Title: SPRY2 (Protein sprouty homolog 2) in Homo sapiens

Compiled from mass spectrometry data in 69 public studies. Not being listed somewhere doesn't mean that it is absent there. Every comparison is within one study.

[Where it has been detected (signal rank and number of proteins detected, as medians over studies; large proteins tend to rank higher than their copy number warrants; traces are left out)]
- MelJuSo cells	rank 640 of 6700 (1 study)
- cancer cell lines	rank 3500 of 7300 (1 study)
- MD55A3 cells	rank 3800 of 7700 (1 study)
- SK-MEL-28 cells	rank 4600 of 11000 (1 study)
- LS180 cells	rank 4900 of 11000 (1 study)
- LPS141 cells	rank 3900 of 6600 (1 study)
- Huh7 cells	rank 5100 of 11000 (1 study)
- A375 cells	rank 4000 of 6400 (8 studies, middle half 3300 to 4900)
- MIA PaCa-2 cells	rank 4000 of 6400 (4 studies, 3500 to 4700)
- mesenchymal stem cells	rank 4200 of 6800 (1 study)
- NB1 cells	rank 4200 of 6700 (1 study)
- THP-1 macrophages	rank 4100 of 6000 (2 studies, 3200 to 4900)
- A2780 cells	rank 4600 of 7600 (2 studies, 4300 to 4900)
- OV231 cells	rank 4500 of 7200 (1 study)
- 1321N1 cells	rank 5700 of 11000 (1 study)
- IMR-90 cells	rank 5200 of 8800 (1 study)
- WM239A cells	rank 4700 of 7100 (1 study)
- HT-1080 cells	rank 5500 of 8900 (1 study)
- MDA-MB-231 cells	rank 5400 of 8500 (4 studies, 1800 to 6500)

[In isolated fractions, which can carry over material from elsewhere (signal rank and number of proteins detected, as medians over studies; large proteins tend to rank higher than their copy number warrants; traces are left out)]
- SK-N-AS cells, plasma membrane	rank 970 of 4400 (1 study)

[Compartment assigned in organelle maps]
- plasma membrane (UniProt gives cytoplasm and cytoskeleton)	iNeurons

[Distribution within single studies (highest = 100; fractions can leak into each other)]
- skin cancer cell lines 100, soft tissue cancer cell lines 94, thyroid cancer cells 76, ovary cancer cell lines 75, down to bone cancer cell lines 30
- BT-549 cells 100, HCC1954 cells 48, HCC1937 cells 40, HCC70 cells 37, down to HCC1187 cells 23
- CAL-51 cells 100, SUM149PT cells 37, HCC1143 cells 36, BT-20 cells 23, down to MCF7 cells 13
- BT-549 cells 100, MDA-MB-231 cells 76, MDA-MB-468 cells 36, SUM185PE cells 31, down to HCC2157 cells 21
- LC4-1 cells 100, NALM-16 cells 70, TMD5 cells 69, MHH-CALL-4 cells 65, down to BE-13 cells 11
- SK-N-AS cells 100, HEK293T cells 7
- fractions of MDA-MB-231 cells: small extracellular vesicles 100, blebbisomes 52, large extracellular vesicles 22, motile vesicles 14

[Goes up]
- TGS1 knockdown vs control shRNA [human acute myeloid leukaemia cells]: 1.8x (n=3)
- STM METTL3 inhibitor vs DMSO [cultured human cells]: 1.4x (n=4)
- miR-34a vs negative control siRNA [human HEK293T cells]: 1.3x (n=5)
- abasic-modified miR-34a vs negative control siRNA [human HEK293T cells]: 1.4x (n=5)
- LYSET knockout vs wild type [lysosomes purified from human HEK293T cells]: 14x (n=3)
- 10 mM FAC vs untreated [human Huh7 hepatoma cells]: 2.4x (n=4)
- 1 mM FAC with copper vs untreated [human Huh7 hepatoma cells]: 1.7x (n=4)
- 10 mM FAC with copper vs untreated [human Huh7 hepatoma cells]: 2.4x (n=4)
- day 7 of neuronal differentiation vs undifferentiated iPSCs [human KOLF2.1J iPSCs differentiated into neurons in culture]: 2.2x (n=5)
- day 10 of neuronal differentiation vs undifferentiated iPSCs [human KOLF2.1J iPSCs differentiated into neurons in culture]: 3.7x (n=5)
- day 14 of neuronal differentiation vs undifferentiated iPSCs [human KOLF2.1J iPSCs differentiated into neurons in culture]: 5.9x (n=5)
- day 21 of neuronal differentiation vs undifferentiated iPSCs [human KOLF2.1J iPSCs differentiated into neurons in culture]: 6.6x (n=5)
- day 28 of neuronal differentiation vs undifferentiated iPSCs [human KOLF2.1J iPSCs differentiated into neurons in culture]: 6.1x (n=5)
- chronic BRAF-inhibitor resistant vs parental, both DMSO-treated [human K029A melanoma cells]: 3.6x (n=3)
- triciribine (24 h) vs DMSO (24 h) [human KASUMI-2 acute lymphoblastic leukemia cells]: 1.5x (n=4)
- differentiation day 1 (24 h) vs proliferating myoblasts (day -1) [immortalized human KM155C25 skeletal muscle satellite cells]: 1.5x (n=3)
- differentiation day 2 (48 h) vs proliferating myoblasts (day -1) [immortalized human KM155C25 skeletal muscle satellite cells]: 1.3x (n=3)
- differentiation day 3 (72 h) vs proliferating myoblasts (day -1) [immortalized human KM155C25 skeletal muscle satellite cells]: 2.1x (n=3)
- differentiation day 4 (96 h) vs proliferating myoblasts (day -1) [immortalized human KM155C25 skeletal muscle satellite cells]: 2.4x (n=3)
- PLXNB2 siRNA knockdown vs control siRNA, both as clusters [human MDA-MB-231 breast cancer cells]: 3.6x (n=3)
- palbociclib (7 days) vs DMSO, in serum-containing medium [human MDA-MB-231 breast cancer cells]: 2.1x (n=2)
- palbociclib (7 days) vs DMSO, serum-free medium for the last 24 h [human MDA-MB-231 breast cancer cells]: 1.5x (n=3)
- IGF1 supplementation vs none, day 3 of differentiation [primary human myotubes differentiated in culture from skeletal muscle myoblasts in serum-free medium]: 1.6x (n=4)
- day 10 vs day 1 of differentiation, without IGF1 [primary human myotubes differentiated in culture from skeletal muscle myoblasts in serum-free medium]: 1.9x (n=4)
- day 10 vs day 1 of differentiation, with IGF1 [primary human myotubes differentiated in culture from skeletal muscle myoblasts in serum-free medium]: 1.6x (n=4)
- DOT1L inhibitor plus EZH2 inhibitor vs DMSO [human OCI-Ly18 diffuse large B cell lymphoma cells]: 2.4x (n=4)
- compound T (48 h) vs DMSO [human PC3 cells]: 2x (n=3)
- differentiation for 10 days vs undifferentiated, wild type [human SH-SY5Y neuroblastoma cells]: 1.5x (n=3)
- CDS2 knockout vs control sgRNA [human SK-MEL-2 melanoma cells]: 1.5x (n=4)
- EZH2 inhibitor vs DMSO [human SU-DHL-6 diffuse large B cell lymphoma cells]: 1.9x (n=4)
- DOT1L inhibitor plus EZH2 inhibitor vs DMSO [human SU-DHL-6 diffuse large B cell lymphoma cells]: 2.2x (n=4)
- chloroquine vs untreated [small extracellular vesicles from human triple-negative breast cancer cells]: 1.8x (n=3)
- prostratin vs untreated [human U1 promonocytic cells latently infected with HIV-1]: 1.4x (n=3)

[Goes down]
- vemurafenib (24 h) vs untreated [human A375 melanoma cells]: 2.4x (n=3)
- TSPAN2 overexpression vs CD63 overexpression [extracellular vesicles from human HEK-293T cells]: 2.9x (n=3)
- Inflachromene (5 days) vs untreated [proliferative early-passage human IMR90 lung fibroblasts]: 3.2x (n=3)
- DMAG-17 (3 days) vs untreated [proliferative early-passage human IMR90 lung fibroblasts]: 5.3x (n=3)
- replicative senescence vs proliferative, both treated with 8 uM Bortezomib for 4 h [human IMR90 lung fibroblasts]: 1.7x (n=4)
- pitavastatin plus GGPP vs pitavastatin alone, in BRAF-inhibitor resistant cells [human K029A melanoma cells]: 1.3x (n=3)
- 100 nM crenolanib vs DMSO control [extracellular vesicles secreted by human MOLM-14 acute myeloid leukemia cells]: 1.9x (n=3)
- 10 nM crenolanib plus 50 nM HPI-1 vs DMSO control [extracellular vesicles secreted by human MOLM-14 acute myeloid leukemia cells]: 1.7x (n=3)
- ALKAL2 with lorlatinib vs ALKAL2 alone, 24 h [human NB1 neuroblastoma cells]: 1.5x (n=2)
- RMC-7977 (24 h) vs DMSO [human PANC-1 pancreatic cancer cells]: 9.3x (n=3)
- sotorasib (3 days) vs DMSO [human pancreatic ductal adenocarcinoma cells]: 2x (n=3)
- sotorasib (5 days) vs DMSO [human pancreatic ductal adenocarcinoma cells]: 1.9x (n=3)
- MVA infection with cytosine arabinoside (12 h) vs mock-infected (12 h) [PMA-differentiated human THP-1 macrophages]: 1.4x (n=2)
- heat-inactivated MVA (12 h) vs mock-infected (12 h) [PMA-differentiated human THP-1 macrophages]: 1.5x (n=2)
- 2% DMSO vs N2B27 medium without DMSO [human naive pluripotent stem cells differentiated in 2D culture toward trophectoderm]: 2x

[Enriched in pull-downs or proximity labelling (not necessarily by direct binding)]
- wild-type KRAS PhastID pull-down vs no-bait control [PhastID proximity-labeling streptavidin pull-downs from human A549 cells]: quantified only in KRAS WT bait (n=3)
- KRAS G12C PhastID pull-down vs no-bait control [PhastID proximity-labeling streptavidin pull-downs from human A549 cells]: quantified only in KRAS G12C bait (n=3)
- KRAS G12D PhastID pull-down vs no-bait control [PhastID proximity-labeling streptavidin pull-downs from human A549 cells]: quantified only in KRAS G12D bait (n=3)
- KRAS G12V PhastID pull-down vs no-bait control [PhastID proximity-labeling streptavidin pull-downs from human A549 cells]: quantified only in KRAS G12V bait (n=3)

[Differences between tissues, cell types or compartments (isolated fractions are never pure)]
- MoVes vs small EVs [extracellular vesicles from human MDA-MB-231 breast cancer cells]: 6.9x lower (n=3)

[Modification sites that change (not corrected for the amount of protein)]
- S118 phosphorylation (O43597): 10% serum (10 min) vs untreated [human DLD-1 cells]: 1.9x lower (n=4)
- S118 phosphorylation (O43597): 10% serum (10 min) vs untreated [human HepG2 cells]: 4.1x lower (n=4)
- S118 phosphorylation (O43597): copanlisib plus subasumstat (24 h) vs vehicle control (24 h) [human pancreatic ductal adenocarcinoma cells]: 1.9x higher (n=3)
- S138 phosphorylation (O43597): CRP-XL (10 µg/ml, 5 min) vs resting [washed blood platelets from healthy adult volunteers]: 3x higher (n=5)
- S139 phosphorylation (O43597): CRP-XL (10 µg/ml, 5 min) vs resting [washed blood platelets from healthy adult volunteers]: 2.1x higher (n=5)
- S139 phosphorylation (O43597): USP7 inhibitor (2 h) vs untreated [human retinal pigment epithelial cells]: 2.1x lower (n=3)
- S139 phosphorylation (O43597): DYRK1B-SFB overexpression (doxycycline, 36 h) vs DYRK1B control line [human RPE1 epithelial cells]: 2.4x higher (n=2)
- S139 phosphorylation (O43597): kinase-dead DYRK1A(K188R)-SFB vs wild-type DYRK1A-SFB overexpression [human RPE-1 retinal pigment epithelial cells]: 1.3x lower (n=4)
- S167 phosphorylation (O43597): vvDD-IL2 vaccinia virus infection vs mock [human PANC-1 pancreatic carcinoma cells]: 1.4x lower (n=4)
- Y55 phosphorylation (O43597): LY2874455 (100 nM) vs FGF1 (100 ng/ml) [human RMS559 rhabdomyosarcoma cells (FGFR4 V550L)]: 3.7x lower (n=3)
- Y55 phosphorylation (O43597): regorafenib, selumetinib, vemurafenib and GDC-0994 combination vs vehicle [human SW620 colorectal carcinoma cells]: 1.6x lower (n=2)